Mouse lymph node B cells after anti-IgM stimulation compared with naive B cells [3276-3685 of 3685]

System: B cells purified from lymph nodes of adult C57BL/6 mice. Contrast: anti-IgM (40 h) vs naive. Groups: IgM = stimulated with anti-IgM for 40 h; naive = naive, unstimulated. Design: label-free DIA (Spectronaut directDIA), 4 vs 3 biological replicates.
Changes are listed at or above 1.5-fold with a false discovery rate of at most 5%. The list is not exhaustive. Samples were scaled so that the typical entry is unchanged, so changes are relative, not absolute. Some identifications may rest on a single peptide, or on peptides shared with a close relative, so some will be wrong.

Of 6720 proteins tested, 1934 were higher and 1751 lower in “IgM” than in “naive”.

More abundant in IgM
gene	protein id	fold change	replicates agreeing
P4hb	P09103	1.7x	4/4
Parl	Q5XJY4	1.7x	4/4
Emc7	Q9EP72	1.7x	4/4
Hspa4	Q61316	1.7x	4/4
Sap30bp	Q02614	1.7x	4/4
Pin1	Q9QUR7	1.7x	4/4
Utp25	Q8BTT6	1.7x	4/4
Tmem33	Q9CR67	1.7x	4/4
H2-K1	P01901	1.7x	4/4
Nup93	Q8BJ71	1.7x	4/4
Tm9sf2	P58021	1.7x	4/4
Cd48	P18181	1.7x	4/4
Nol10	Q5RJG1	1.7x	4/4
Gtf2h2	Q9JIB4	1.7x	4/4
Ddx5	Q61656	1.7x	4/4
Ptpra	P18052	1.7x	4/4
Lcmt1	A2RTH5	1.7x	4/4
Znf622	Q91VY9	1.7x	4/4
Ctsc	P97821	1.7x	4/4
Dhx36	Q8VHK9	1.7x	4/4
Wdr74	Q8VCG3	1.7x	4/4
Zbp1	Q9QY24	1.7x	4/4
Sel1l	Q9Z2G6	1.7x	4/4
Maea	Q4VC33	1.7x	4/4
Ptges3	Q9R0Q7	1.7x	4/4
Bckdk	O55028	1.7x	4/4
Clns1a	Q61189	1.7x	4/4
Spout1	Q3UHX9	1.7x	4/4
Gnl1	P36916	1.7x	4/4
Emc1	Q8C7X2	1.7x	4/4
Ubr7	Q8BU04	1.7x	4/4
Atp6v1c1	Q9Z1G3	1.7x	4/4
Prrc2a	Q7TSC1	1.7x	4/4
Slc2a1	P17809	1.7x	4/4
Sik3	Q6P4S6	1.7x	4/4
Thumpd3	P97770	1.7x	4/4
Commd8	Q9CZG3	1.7x	4/4
Rpl10	Q6ZWV3	1.7x	4/4
Tpp2	Q64514	1.7x	4/4
Swap70	Q6A028	1.7x	4/4
Rrs1	Q9CYH6	1.7x	4/4
Psma5	Q9Z2U1	1.7x	4/4
Ccdc25	Q78PG9	1.7x	4/4
Aldh7a1	Q9DBF1	1.7x	4/4
Nln	Q91YP2	1.7x	4/4
Urb2	E9Q7L1	1.7x	4/4
Gk	Q64516	1.7x	4/4
Dnajc7	Q9QYI3	1.7x	4/4
Mthfsd	Q3URQ7	1.7x	4/4
Hmgn3	Q9DCB1	1.7x	4/4
Spen	Q62504	1.7x	4/4
Atp5f1c	Q91VR2	1.7x	4/4
Tlk1	Q8C0V0	1.7x	4/4
Hnrnpab	Q99020	1.7x	4/4
Huwe1	Q7TMY8	1.7x	4/4
B4galt1	P15535	1.7x	4/4
Cyb5r4	Q3TDX8	1.7x	4/4
Tnfaip3	Q60769	1.7x	4/4
Serhl	Q9EPB5	1.7x	4/4
Dcaf8	Q8N7N5	1.7x	4/4
Pfdn1	Q9CWM4	1.7x	4/4
Ntmt1	Q8R2U4	1.7x	4/4
Pacsin1	Q61644	1.7x	4/4
Tmed5	Q9CXE7	1.7x	4/4
Kin	Q8K339	1.7x	4/4
Csnk1d	Q9DC28	1.6x	4/4
Tspyl1	O88852	1.6x	4/4
Asb3	Q9WV72	1.6x	4/4
Lactb2	Q99KR3	1.6x	4/4
Cdv3	Q4VAA2	1.6x	4/4
Ormdl1	Q921I0	1.6x	4/4
Snrpg	P62309	1.6x	4/4
Lrpprc	Q6PB66	1.6x	4/4
Ola1	Q9CZ30	1.6x	4/4
Khdrbs1	Q60749	1.6x	4/4
Prorp	Q8JZY4	1.6x	4/4
Tubb2b	Q9CWF2	1.6x	4/4
Tuba3a	P05214	1.6x	4/4
Cul1	Q9WTX6	1.6x	4/4
Nudcd1	Q6PIP5	1.6x	4/4
Mettl16	Q9CQG2	1.6x	4/4
Irf2bp2	E9Q1P8	1.6x	4/4
Zbtb1	Q91VL9	1.6x	4/4
Ubfd1	Q78JW9	1.6x	4/4
Jpt2	Q6PGH2	1.6x	4/4
Hint1	P70349	1.6x	4/4
Rrp1	P56183	1.6x	4/4
Arfgap2	Q99K28	1.6x	4/4
Rtf2	Q99K95	1.6x	4/4
Psmc5	P62196	1.6x	4/4
Psmc3	O88685	1.6x	4/4
Cops5	O35864	1.6x	4/4
Ypel5	P62700	1.6x	4/4
Hdac6	Q9Z2V5	1.6x	4/4
Psmd2	Q8VDM4	1.6x	4/4
Eno3	P21550	1.6x	4/4
Ciao1	Q99KN2	1.6x	4/4
Vma22	Q8VE99	1.6x	4/4
Pfdn2	O70591	1.6x	4/4
Irf2bp1	Q8R3Y8	1.6x	4/4
Ehd2	Q8BH64	1.6x	4/4
Anapc4	Q91W96	1.6x	4/4
Rpa2	Q62193	1.6x	4/4
Rbm34	Q8C5L7	1.6x	4/4
Dnaja1	P63037	1.6x	4/4
Trmt1	Q3TX08	1.6x	4/4
Tax1bp1	Q3UKC1	1.6x	4/4
Ccdc124	Q9D8X2	1.6x	4/4
Abt1	Q9QYL7	1.6x	4/4
Nrdc	Q8BHG1	1.6x	4/4
Osbpl8	B9EJ86	1.6x	4/4
Ncdn	Q9Z0E0	1.6x	4/4
Eif4g2	Q62448	1.6x	4/4
Eif1a	Q60872	1.6x	4/4
Mrpl4	Q9DCU6	1.6x	4/4
Mrpl47	Q8K2Y7	1.6x	4/4
Ehd3	Q9QXY6	1.6x	4/4
Dym	Q8CHY3	1.6x	4/4
Cul4b	A2A432	1.6x	4/4
Rad50	P70388	1.6x	4/4
Prdx1	P35700	1.6x	4/4
Rab43	Q8CG50	1.6x	4/4
Abitram	Q80ZQ9	1.6x	4/4
Psmd6	Q99JI4	1.6x	4/4
Rbms1	Q91W59	1.6x	4/4
Sec61a2	Q9JLR1	1.6x	4/4
Ehd1	Q9WVK4	1.6x	4/4
Ctdnep1	Q3TP92	1.6x	4/4
Fsaf1	Q8CIL4	1.6x	4/4
Polr2m	Q6P6I6	1.6x	4/4
Hspa5	P20029	1.6x	4/4
Xxylt1	Q3U4G3	1.6x	4/4
Polr1f	Q78WZ7	1.6x	4/4
Bloc1s5	Q8R015	1.6x	4/4
Plin3	Q9DBG5	1.6x	4/4
Fuca1	Q99LJ1	1.6x	4/4
Mvb12a	Q78HU3	1.6x	4/4
Churc1	Q6DG52	1.6x	4/4
Utp11	Q9CZJ1	1.6x	4/4
Ccdc174	Q3U155	1.6x	4/4
Dars2	Q8BIP0	1.6x	4/4
Actl6b	Q99MR0	1.6x	4/4
Spty2d1	Q68FG3	1.6x	4/4
Smpd4	Q6ZPR5	1.6x	4/4
Pnpla8	Q8K1N1	1.6x	4/4
Mvp	Q9EQK5	1.6x	4/4
Pcbp2	Q61990	1.6x	4/4
Lrrc59	Q922Q8	1.6x	4/4
Comtd1	Q8BIG7	1.6x	4/4
Rfc1	P35601	1.6x	4/4
Eif2b2	Q99LD9	1.6x	4/4
Echdc1	Q9D9V3	1.6x	4/4
Psmc4	P54775	1.6x	4/4
Nup85	Q8R480	1.6x	4/4
Gpbp1	Q6NXH3	1.6x	4/4
Pus1	Q9WU56	1.6x	4/4
Tmc8	Q7TN58	1.6x	4/4
Carhsp1	Q9CR86	1.6x	4/4
Senp3	Q9EP97	1.6x	4/4
Kpna4	O35343	1.6x	4/4
Ogt	Q8CGY8	1.6x	4/4
Cbx5	Q61686	1.6x	4/4
Pus7l	Q8CE46	1.6x	4/4
Ergic3	Q9CQE7	1.6x	4/4
Aldoa	P05064	1.6x	4/4
Bloc1s2	Q9CWG9	1.6x	4/4
Eif2ak4	Q9QZ05	1.6x	4/4
Tnpo3	Q6P2B1	1.6x	4/4
Ppif	Q99KR7	1.6x	4/4
Smyd3	Q9CWR2	1.6x	4/4
Pdcd2	P46718	1.6x	4/4
Gosr1	O88630	1.6x	4/4
Cert1	Q9EQG9	1.6x	4/4
Ndufb5	Q9CQH3	1.6x	4/4
Wdr18	Q4VBE8	1.6x	4/4
Ndrg3	Q9QYF9	1.6x	4/4
Mrpl16	Q99N93	1.6x	4/4
Znf608	Q56A10	1.6x	4/4
Psph	Q99LS3	1.6x	4/4
Psmd12	Q9D8W5	1.6x	4/4
Lztfl1	Q9JHQ5	1.6x	4/4
Mrpl49	Q9CQ40	1.6x	4/4
Dck	P43346	1.6x	4/4
Dstn	Q9R0P5	1.6x	4/4
Ttc4	Q8R3H9	1.6x	4/4
Mrpl38	Q8K2M0	1.5x	4/4
Ywhah	P68510	1.5x	4/4
Pdpk1	Q9Z2A0	1.5x	4/4
Rabl3	Q9D4V7	1.5x	4/4
Diaph2	O70566	1.5x	4/4
Usp14	Q9JMA1	1.5x	4/4
Polr3f	Q921X6	1.5x	4/4
Tpr	F6ZDS4	1.5x	4/4
Atp9b	P98195	1.5x	4/4
Nol9	Q3TZX8	1.5x	4/4
Oat	P29758	1.5x	4/4
Adi1	Q99JT9	1.5x	4/4
Skic2	Q6NZR5	1.5x	4/4
Cd72	P21855	1.5x	4/4
Hmbs	P22907	1.5x	4/4
Psmd8	Q9CX56	1.5x	4/4
Dip2b	Q3UH60	1.5x	4/4
Myo5a	Q99104	1.5x	4/4
Pdrg1	P59048	1.5x	4/4
Rad23b	P54728	1.5x	4/4
Psmd1	Q3TXS7	1.5x	4/4
Nop16	Q9CPT5	1.5x	4/4
Rap1b	Q99JI6	1.5x	4/4
Tpd52l2	Q9CYZ2	1.5x	4/4
Hars1	Q61035	1.5x	4/4
Aim2	Q91VJ1	1.5x	4/4
Cd2bp2	Q9CWK3	1.5x	4/4
Cog3	Q8CI04	1.5x	4/4
Haus6	Q6NV99	1.5x	4/4
Exoc4	O35382	1.5x	4/4
Acat2	Q8CAY6	1.5x	4/4
Pdia6	Q922R8	1.5x	4/4
Rbm3	O89086	1.5x	4/4
Keap1	Q9Z2X8	1.5x	4/4
Mtdh	Q80WJ7	1.5x	4/4
Epb41l2	O70318	1.5x	4/4
Nub1	P54729	1.5x	4/4
Ccnt1	Q9QWV9	1.5x	4/4
Dars1	Q922B2	1.5x	4/4
Tln2	Q71LX4	1.5x	4/4
Nup88	Q8CEC0	1.5x	4/4
Zfand6	Q9DCH6	1.5x	4/4
Cd81	P35762	1.5x	4/4
Psmd13	Q9WVJ2	1.5x	4/4
Surf2	P09926	1.5x	4/4

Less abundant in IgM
gene name	accession	fold change	replicates agreeing
Trappc11	B2RXC1	1.6x	4/4
Tubgcp2	Q921G8	1.6x	4/4
H2-Q7	P14429	1.6x	4/4
Lnpep	Q8C129	1.6x	4/4
Hnrnpul2	Q00PI9	1.6x	4/4
Sar1a	P36536	1.6x	4/4
Fkbp15	Q6P9Q6	1.6x	4/4
Arih2	Q9Z1K6	1.6x	4/4
Rasgrp3	Q6NZH9	1.6x	4/4
Epb41	P48193	1.6x	4/4
Ntpcr	Q9CQA9	1.6x	4/4
Dazap1	Q9JII5	1.6x	4/4
Rp2	Q9EPK2	1.6x	4/4
Cox5a	P12787	1.6x	4/4
Scrn2	Q8VCA8	1.6x	4/4
Nipsnap3b	Q9CQE1	1.6x	4/4
Smc1a	Q9CU62	1.6x	4/4
Cep192	E9Q4Y4	1.6x	4/4
Tpd52	Q62393	1.6x	4/4
Wdr1	O88342	1.6x	4/4
Psmb9	P28076	1.6x	4/4
Ndufa2	Q9CQ75	1.6x	4/4
Carmil2	Q3V3V9	1.6x	4/4
Ash2l	Q91X20	1.6x	4/4
Terf2	O35144	1.6x	4/4
Nrbp1	Q99J45	1.6x	4/4
Cxxc1	Q9CWW7	1.6x	4/4
Ufl1	Q8CCJ3	1.6x	4/4
Hgsnat	Q3UDW8	1.6x	4/4
Aspscr1	Q8VBT9	1.6x	4/4
Twf2	Q9Z0P5	1.6x	4/4
Washc2	Q6PGL7	1.6x	4/4
Coro1c	Q9WUM4	1.6x	4/4
Arhgef7	Q9ES28	1.6x	4/4
Fbxl20	Q9CZV8	1.6x	4/4
Mau2	Q9D2X5	1.6x	4/4
Rap1gds1	E9Q912	1.6x	4/4
Pik3c3	Q6PF93	1.6x	4/4
Atp5f1e	P56382	1.6x	4/4
Wasf2	Q8BH43	1.6x	4/4
Hip1r	Q9JKY5	1.6x	4/4
Map3k5	O35099	1.6x	4/4
Nt5dc1	Q8C5P5	1.6x	4/4
Sarnp	Q9D1J3	1.6x	4/4
Nme7	Q9QXL8	1.6x	4/4
Hmox2	O70252	1.6x	4/4
Cap1	P40124	1.6x	4/4
Hnrnph3	D3YWT1	1.6x	4/4
Lrrk1	Q3UHC2	1.6x	4/4
Tbc1d1	Q60949	1.6x	4/4
Ppp1cb	P62141	1.6x	4/4
Glo1	Q9CPU0	1.6x	4/4
Pgls	Q9CQ60	1.6x	4/4
Vac14	Q80WQ2	1.6x	4/4
Fibp	Q9JI19	1.6x	4/4
Mpst	Q99J99	1.6x	4/4
H2bc7	P10853	1.6x	4/4
Epn3	Q91W69	1.6x	4/4
Gmip	Q6PGG2	1.6x	4/4
Pdlim7	Q3TJD7	1.6x	4/4
Itsn2	Q9Z0R6	1.6x	4/4
Arhgap17	Q3UIA2	1.6x	4/4
Sec23a	Q01405	1.6x	4/4
Rbck1	Q9WUB0	1.6x	4/4
Nit2	Q9JHW2	1.6x	4/4
Trappc8	A0A286YCX6	1.6x	4/4
Wbp2	P97765	1.6x	4/4
P06330	P06330	1.6x	4/4
Dek	Q7TNV0	1.6x	4/4
Fdxr	Q61578	1.6x	4/4
Pik3ap1	Q9EQ32	1.6x	4/4
Sin3a	Q60520	1.6x	4/4
Pkn1	P70268	1.6x	4/4
Rasal3	Q8C2K5	1.6x	4/4
Ahnak	E9Q616	1.6x	4/4
Clint1	Q99KN9	1.6x	4/4
Polb	Q8K409	1.6x	4/4
Ugcg	O88693	1.6x	3/3
Znf318	Q99PP2	1.6x	4/4
Akr7a2	Q8CG76	1.6x	4/4
Capzb	P47757	1.6x	4/4
Mob1b	Q8BPB0	1.6x	4/4
Tada1	Q99LM9	1.6x	4/4
Apeh	Q8R146	1.6x	4/4
Jade2	Q6ZQF7	1.6x	4/4
Pitpna	P53810	1.6x	4/4
Setd1a	E9PYH6	1.6x	4/4
Cggbp1	Q8BHG9	1.6x	4/4
Gss	P51855	1.6x	4/4
Ptprcap	Q64697	1.6x	4/4
Znf771	Q8BJ90	1.6x	4/4
Map2k3	O09110	1.6x	4/4
Usp5	P56399	1.6x	4/4
Trim26	Q99PN3	1.6x	4/4
Zcchc8	Q9CYA6	1.6x	4/4
Nmi	O35309	1.6x	4/4
Ankfy1	Q810B6	1.6x	4/4
Znf131	Q8K3J5	1.6x	4/4
Capn2	O08529	1.6x	4/4
Mlf2	Q99KX1	1.6x	4/4
Pan2	Q8BGF7	1.5x	4/4
Dhx57	Q6P5D3	1.5x	4/4
Pygb	Q8CI94	1.5x	4/4
Rabep2	Q91WG2	1.5x	4/4
Raver1	Q9CW46	1.5x	4/4
Nit1	Q8VDK1	1.5x	4/4
Sumo3	Q9Z172	1.5x	4/4
Wdr45b	Q9CR39	1.5x	4/4
Surf6	P70279	1.5x	4/4
Actr2	P61161	1.5x	4/4
Armh3	Q6PD19	1.5x	4/4
Saal1	Q9D2C2	1.5x	4/4
Actr5	Q80US4	1.5x	4/4
Ncf4	P97369	1.5x	4/4
Dhrs11	Q3U0B3	1.5x	4/4
Ppp2r5c	Q60996	1.5x	4/4
Kat7	Q5SVQ0	1.5x	4/4
Ppa2	Q91VM9	1.5x	4/4
H2az1/H2az2	P0C0S6	1.5x	4/4
Tprg1l	Q9DBS2	1.5x	4/4
Zftraf1	P0DW87	1.5x	4/4
Bud23	Q9CY21	1.5x	4/4
Slain2	Q8CI08	1.5x	4/4
Ssbp1	Q9CYR0	1.5x	4/4
Foxk1	P42128	1.5x	4/4
Clic1	Q9Z1Q5	1.5x	4/4
Rpia	P47968	1.5x	4/4
Rras2	P62071	1.5x	4/4
D3Ertd751e	Q8BGN2	1.5x	4/4
Echs1	Q8BH95	1.5x	4/4
Adat3	Q6PAT0	1.5x	4/4
Nsmce2	Q91VT1	1.5x	4/4
Ccdc93	Q7TQK5	1.5x	4/4
Stim1	P70302	1.5x	4/4
Wdr5	P61965	1.5x	4/4
Ifi211	P0DOV1	1.5x	4/4
Map1s	Q8C052	1.5x	4/4
Tubgcp3	P58854	1.5x	4/4
Arpc4	P59999	1.5x	4/4
Igkv12-41	P01635	1.5x	4/4
Irak2	Q8CFA1	1.5x	4/4
Aak1	Q3UHJ0	1.5x	4/4
Irgm1	Q60766	1.5x	4/4
Hnrnpm	Q9D0E1	1.5x	4/4
Itga4	Q00651	1.5x	4/4
Ncor2	Q9WU42	1.5x	4/4
Stag1	Q9D3E6	1.5x	4/4
Fgfr1op2	Q9CRA9	1.5x	4/4
Gale	Q8R059	1.5x	4/4
Lin37	Q9D8N6	1.5x	4/4
Tap1	P21958	1.5x	4/4
Nt5c3a	Q9D020	1.5x	4/4
Gorasp2	Q99JX3	1.5x	4/4
Sec16a	E9QAT4	1.5x	4/4
Cyb5r1	Q9DB73	1.5x	4/4
Tut4	B2RX14	1.5x	4/4
Mga	A2AWL7	1.5x	4/4
Atp6ap2	Q9CYN9	1.5x	4/4
Opa1	P58281	1.5x	4/4
N4bp2	F8VQG7	1.5x	4/4
Bud31	Q6PGH1	1.5x	4/4
Anp32a	O35381	1.5x	4/4
Q6PIU9	Q6PIU9	1.5x	4/4
Arhgap1	Q5FWK3	1.5x	4/4
Nagk	Q9QZ08	1.5x	4/4
Ptprc	P06800	1.5x	4/4
Cbll1	Q9JIY2	1.5x	4/4
Phf8	Q80TJ7	1.5x	4/4
Relch	Q148V7	1.5x	4/4
Hint3	Q9CPS6	1.5x	4/4
Suclg1	Q9WUM5	1.5x	4/4
Tor1a	Q9ER39	1.5x	4/4
Cstf1	Q99LC2	1.5x	4/4
Mtmr6	Q8VE11	1.5x	4/4
Coq9	Q8K1Z0	1.5x	4/4
Dnajc9	Q91WN1	1.5x	4/4
Bcl2l13	P59017	1.5x	4/4
Ppm1d	Q9QZ67	1.5x	4/4
Ubtf	P25976	1.5x	4/4
Gpalpp1	Q69ZC8	1.5x	4/4